# Oreochromis niloticus LOC100691663 (14-3-3 domain-containing protein)

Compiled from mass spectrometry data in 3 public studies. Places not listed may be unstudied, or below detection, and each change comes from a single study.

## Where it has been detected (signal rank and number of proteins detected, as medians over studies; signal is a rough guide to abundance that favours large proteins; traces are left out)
* sperm; #130 of 2700 (1 study)
* kidney; #380 of 1100 (1 study)

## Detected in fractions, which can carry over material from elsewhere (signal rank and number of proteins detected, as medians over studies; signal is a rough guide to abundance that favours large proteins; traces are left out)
* scales, hot-water extracted gelatin; #54 of 300 (1 study)